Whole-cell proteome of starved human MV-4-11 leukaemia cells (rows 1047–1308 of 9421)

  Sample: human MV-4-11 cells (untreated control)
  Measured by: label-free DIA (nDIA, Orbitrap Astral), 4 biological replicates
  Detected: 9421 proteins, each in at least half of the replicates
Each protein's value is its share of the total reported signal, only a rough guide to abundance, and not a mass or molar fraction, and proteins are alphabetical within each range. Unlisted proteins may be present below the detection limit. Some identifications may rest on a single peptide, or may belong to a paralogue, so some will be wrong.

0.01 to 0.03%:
gene	description
ACAA2	3-ketoacyl-CoA thiolase, mitochondrial
ACIN1	Apoptotic chromatin condensation inducer in the nucleus
ACSL3	Fatty acid CoA ligase Acsl3
ADD1	Alpha-adducin
ADISSP	Adipose-secreted signaling protein
AGPS	Alkyldihydroxyacetonephosphate synthase, peroxisomal
AHCYL1	S-adenosylhomocysteine hydrolase-like protein 1
AKR1A1	Aldo-keto reductase family 1 member A1
ALDH18A1	Delta-1-pyrroline-5-carboxylate synthase
ANK2	Ankyrin-2
ANXA4	Annexin A4
AP1G1	AP-1 complex subunit gamma-1
ARHGAP17	Rho GTPase-activating protein 17
ARHGEF2	Rho guanine nucleotide exchange factor 2
ARL8A	ADP-ribosylation factor-like protein 8A
ASNS	Asparagine synthetase [glutamine-hydrolyzing]
ASS1	Argininosuccinate synthase
ATF1	Cyclic AMP-dependent transcription factor ATF-1
ATG3	Ubiquitin-like-conjugating enzyme ATG3
ATP1A2	Sodium/potassium-transporting ATPase subunit alpha-2
ATP5MK	ATP synthase F(0) complex subunit k, mitochondrial
ATP6V1B1	V-type proton ATPase subunit B, kidney isoform
ATP6V1B2	V-type proton ATPase subunit B, brain isoform
ATXN10	Ataxin-10
BAG6	Large proline-rich protein BAG6
BASP1	Brain acid soluble protein 1
BCCIP	BRCA2 and CDKN1A-interacting protein
BROX	BRO1 domain-containing protein BROX
BTF3	Transcription factor BTF3
CARS1	Cysteine--tRNA ligase, cytoplasmic
CASP3	Caspase-3
CCDC47	PAT complex subunit CCDC47
CCT6B	T-complex protein 1 subunit zeta-2
CD63	CD63 antigen
CLPP	ATP-dependent Clp protease proteolytic subunit, mitochondrial
CLPX	ATP-dependent clpX-like chaperone, mitochondrial
CNOT9	CCR4-NOT transcription complex subunit 9
COA6	Cytochrome c oxidase assembly factor 6 homolog
COPG1	Coatomer subunit gamma-1
COPS8	COP9 signalosome complex subunit 8
COPZ1	Coatomer subunit zeta-1
COX6B1	Cytochrome c oxidase subunit 6B1
COX7C	Cytochrome c oxidase subunit 7C, mitochondrial
CPNE3	Copine-3
CRKL	Crk-like protein
CRMP1	Dihydropyrimidinase-related protein 1
CSDE1	Cold shock domain-containing protein E1
CSK	Tyrosine-protein kinase CSK
CTSB	Cathepsin B
CTSC	Dipeptidyl peptidase 1
CTSG	Cathepsin G
CUL4A	Cullin-4A
CUTA	Protein CutA
DARS2	Aspartate--tRNA ligase, mitochondrial
DCPS	m7GpppX diphosphatase
DCTN2	Dynactin subunit 2
DCTPP1	dCTP pyrophosphatase 1
DDX18	ATP-dependent RNA helicase DDX18
DDX27	Probable ATP-dependent RNA helicase DDX27
DERA	Deoxyribose-phosphate aldolase
DIS3	Exosome complex exonuclease RRP44
DLAT	Dihydrolipoyllysine-residue acetyltransferase component of pyruvate dehydrogenase complex, mitochondrial
DNAH5	Dynein axonemal heavy chain 5
DNAJA2	DnaJ homolog subfamily A member 2
DNAJC7	DnaJ homolog subfamily C member 7
DNAJC9	DnaJ homolog subfamily C member 9
DNMT1	DNA (cytosine-5)-methyltransferase 1
DNPEP	Aspartyl aminopeptidase
DOCK9	Dedicator of cytokinesis protein 9
DPM3	Dolichol-phosphate mannosyltransferase subunit 3
DRG1	Developmentally-regulated GTP-binding protein 1
DUSP3	Dual specificity protein phosphatase 3
ECI1	Enoyl-CoA delta isomerase 1, mitochondrial
EHD1	EH domain-containing protein 1
EIF4G2	Eukaryotic translation initiation factor 4 gamma 2
ELOC	Elongin-C
EXOSC3	Exosome complex component RRP40
EXOSC6	Exosome complex component MTR3
FAH	Fumarylacetoacetase
FAM162A	Protein FAM162A
FAM98B	Protein FAM98B
FDXR	NADPH:adrenodoxin oxidoreductase, mitochondrial
FLII	Protein flightless-1 homolog
GALM	Galactose mutarotase
GCN1	Stalled ribosome sensor GCN1
GFUS	GDP-L-fucose synthase
GMPR	GMP reductase 1
GNAI3	Guanine nucleotide-binding protein G(i) subunit alpha-3
GNL3	Guanine nucleotide-binding protein-like 3
GRWD1	Glutamate-rich WD repeat-containing protein 1
GSDMD	Gasdermin-D
GSPT1	Eukaryotic peptide chain release factor GTP-binding subunit ERF3A
GSR	Glutathione reductase, mitochondrial
H2AC21	Histone H2A type 2-B
HDGFL2	Hepatoma-derived growth factor-related protein 2
HDLBP	Vigilin
HEATR1	HEAT repeat-containing protein 1
HEBP2	Heme-binding protein 2
HK1	Hexokinase-1
HLA-B	HLA class I histocompatibility antigen, B alpha chain
HPCAL1	Hippocalcin-like protein 1
HSD17B12	Very-long-chain 3-oxoacyl-CoA reductase
IARS2	Isoleucine--tRNA ligase, mitochondrial
IDE	Insulin-degrading enzyme
IDH3A	Isocitrate dehydrogenase [NAD] subunit alpha, mitochondrial
IDI1	Isopentenyl-diphosphate Delta-isomerase 1
IGF2BP3	Insulin-like growth factor 2 mRNA-binding protein 3
IMPA1	Inositol monophosphatase 1
IPO4	Importin-4
IPO9	Importin-9
IRF2BP2	Interferon regulatory factor 2-binding protein 2
KRR1	KRR1 small subunit processome component homolog
KRT8	Keratin, type II cytoskeletal 8
LAMTOR5	Ragulator complex protein LAMTOR5
LARP1	La-related protein 1
LBR	Delta(14)-sterol reductase LBR
LETM1	Mitochondrial proton/calcium exchanger protein
LGALS9	Galectin-9
LNPEP	Leucyl-cystinyl aminopeptidase
LRRC47	Leucine-rich repeat-containing protein 47
LSM4	U6 snRNA-associated Sm-like protein LSm4
LSM8	U6 snRNA-associated Sm-like protein LSm8
MAPK14	Mitogen-activated protein kinase 14
MAPK1IP1L	MAPK-interacting and spindle-stabilizing protein-like
MARCKSL1	MARCKS-related protein
MBNL1	Muscleblind-like protein 1
MLEC	Malectin
MOB1B	MOB kinase activator 1B
MOGS	Mannosyl-oligosaccharide glucosidase
MPDU1	Mannose-P-dolichol utilization defect 1 protein
MPST	3-mercaptopyruvate sulfurtransferase
MRPL33	Large ribosomal subunit protein bL33m
MRPL38	Large ribosomal subunit protein mL38
MTA2	Metastasis-associated protein MTA2
MTHFD2	Bifunctional methylenetetrahydrofolate dehydrogenase/cyclohydrolase, mitochondrial
MVP	Major vault protein
MYCBP	c-Myc-binding protein
MYO1G	Unconventional myosin-Ig
N4BP1	NEDD4-binding protein 1
NAA50	N-alpha-acetyltransferase 50
NAE1	NEDD8-activating enzyme E1 regulatory subunit
NAMPT	Nicotinamide phosphoribosyltransferase
NCKAP1	Nck-associated protein 1
NDUFA10	NADH dehydrogenase [ubiquinone] 1 alpha subcomplex subunit 10, mitochondrial
NDUFA2	NADH dehydrogenase [ubiquinone] 1 alpha subcomplex subunit 2
NDUFA4	Cytochrome c oxidase subunit NDUFA4
NDUFB10	NADH dehydrogenase [ubiquinone] 1 beta subcomplex subunit 10
NDUFB11	NADH dehydrogenase [ubiquinone] 1 beta subcomplex subunit 11, mitochondrial
NDUFS1	NADH-ubiquinone oxidoreductase 75 kDa subunit, mitochondrial
NDUFS2	NADH dehydrogenase [ubiquinone] iron-sulfur protein 2, mitochondrial
NDUFS8	NADH dehydrogenase [ubiquinone] iron-sulfur protein 8, mitochondrial
NHP2	H/ACA ribonucleoprotein complex subunit 2
NIPSNAP3A	Protein NipSnap homolog 3A
NNT	NAD(P) transhydrogenase, mitochondrial
NOC2L	Nucleolar complex protein 2 homolog
NQO1	NAD(P)H dehydrogenase [quinone] 1
NRDC	Nardilysin
NSDHL	Sterol-4-alpha-carboxylate 3-dehydrogenase, decarboxylating
NTPCR	Cancer-related nucleoside-triphosphatase
NUMA1	Nuclear mitotic apparatus protein 1
NUP205	Nuclear pore complex protein Nup205
NUP210	Nuclear pore membrane glycoprotein 210
OAT	Ornithine aminotransferase, mitochondrial
PAK1	Serine/threonine-protein kinase PAK 1
PARVG	Gamma-parvin
PBDC1	Protein PBDC1
PCDH11X	Protocadherin-11 X-linked
PCDHB2	Protocadherin beta-2
PCMT1	Protein-L-isoaspartate(D-aspartate) O-methyltransferase
PCNP	PEST proteolytic signal-containing nuclear protein
PDCD10	Programmed cell death protein 10
PDCD6	Programmed cell death protein 6
PDHB	Pyruvate dehydrogenase E1 component subunit beta, mitochondrial
PES1	Pescadillo homolog
PFAS	Phosphoribosylformylglycinamidine synthase
PFDN5	Prefoldin subunit 5
PFN3	Profilin-3
PITPNB	Phosphatidylinositol transfer protein beta isoform
PMPCB	Mitochondrial-processing peptidase subunit beta
PNPT1	Polyribonucleotide nucleotidyltransferase 1, mitochondrial
POLR2E	DNA-directed RNA polymerases I, II, and III subunit RPABC1
PPAT	Amidophosphoribosyltransferase
PPID	Peptidyl-prolyl cis-trans isomerase D
PPP2R2A	Serine/threonine-protein phosphatase 2A 55 kDa regulatory subunit B alpha isoform
PREP	Prolyl endopeptidase
PRPF4	U4/U6 small nuclear ribonucleoprotein Prp4
PRPF40A	Pre-mRNA-processing factor 40 homolog A
PSMD12	26S proteasome non-ATPase regulatory subunit 12
PSMD13	26S proteasome non-ATPase regulatory subunit 13
PSMD8	26S proteasome non-ATPase regulatory subunit 8
PSMD9	26S proteasome non-ATPase regulatory subunit 9
PSMF1	Proteasome inhibitor PI31 subunit
PTPA	Serine/threonine-protein phosphatase 2A activator
PTPN1	Tyrosine-protein phosphatase non-receptor type 1
PYGB	Glycogen phosphorylase, brain form
QKI	KH domain-containing RNA-binding protein QKI
RAB1A	Ras-related protein Rab-1A
RAB21	Ras-related protein Rab-21
RAB27A	Ras-related protein Rab-27A
RANBP3	Ran-binding protein 3
RECQL	ATP-dependent DNA helicase Q1
RFC2	Replication factor C subunit 2
RGPD8	RANBP2-like and GRIP domain-containing protein 8
RO60	RNA-binding protein RO60
RPA2	Replication protein A 32 kDa subunit
RPA3	Replication protein A 14 kDa subunit
RPL7L1	Ribosomal protein uL30-like
RPRD1B	Regulation of nuclear pre-mRNA domain-containing protein 1B
RPS4Y2	Small ribosomal subunit protein eS4, Y isoform 2
SACM1L	Phosphatidylinositol-3-phosphatase SAC1
SAE1	SUMO-activating enzyme subunit 1
SAMM50	Sorting and assembly machinery component 50 homolog
SEC24C	Protein transport protein Sec24C
SFXN3	Sideroflexin-3
SKP1	S-phase kinase-associated protein 1
SLC25A10	Mitochondrial dicarboxylate carrier
SLC25A24	Mitochondrial adenyl nucleotide antiporter SLC25A24
SLC2A1	Solute carrier family 2, facilitated glucose transporter member 1
SLC7A5	Large neutral amino acids transporter small subunit 1
SMARCA5	SWI/SNF-related matrix-associated actin-dependent regulator of chromatin subfamily A member 5
SMU1	WD40 repeat-containing protein SMU1
SNRNP40	U5 small nuclear ribonucleoprotein 40 kDa protein
SNW1	SNW domain-containing protein 1
SNX1	Sorting nexin-1
SNX3	Sorting nexin-3
SORD	Sorbitol dehydrogenase
SPCS3	Signal peptidase complex subunit 3
SRP54	Signal recognition particle subunit SRP54
SRP68	Signal recognition particle subunit SRP68
SRP72	Signal recognition particle subunit SRP72
SRRT	Serrate RNA effector molecule homolog
SRSF5	Serine/arginine-rich splicing factor 5
STAT1	Signal transducer and activator of transcription 1-alpha/beta
STT3B	Dolichyl-diphosphooligosaccharide--protein glycosyltransferase subunit STT3B
SUCLG1	Succinate--CoA ligase [ADP/GDP-forming] subunit alpha, mitochondrial
SUMO1	Small ubiquitin-related modifier 1
TBL1XR1	F-box-like/WD repeat-containing protein TBL1XR1
TCOF1	Treacle protein
TECR	Very-long-chain enoyl-CoA reductase
THOC6	THO complex subunit 6
TIMM13	Mitochondrial import inner membrane translocase subunit Tim13
TMED7	Transmembrane emp24 domain-containing protein 7
TMX3	Protein disulfide-isomerase TMX3
TOMM20	Mitochondrial import receptor subunit TOM20 homolog
TOMM22	Mitochondrial import receptor subunit TOM22 homolog
TRMT10C	tRNA methyltransferase 10 homolog C
TTC21A	Tetratricopeptide repeat protein 21A
UBAP2L	Ubiquitin-associated protein 2-like
UBQLN4	Ubiquilin-4
UBTF	Nucleolar transcription factor 1
UFL1	E3 UFM1-protein ligase 1
UGDH	UDP-glucose 6-dehydrogenase
UGGT1	UDP-glucose:glycoprotein glucosyltransferase 1
UMPS	Uridine 5'-monophosphate synthase
UNC13D	Protein unc-13 homolog D
USP10	Ubiquitin carboxyl-terminal hydrolase 10
VAMP3	Vesicle-associated membrane protein 3
VPS29	Vacuolar protein sorting-associated protein 29
VRK1	Serine/threonine-protein kinase VRK1
WDR77	Methylosome protein WDR77
XPOT	Exportin-T
YBX3	Y-box-binding protein 3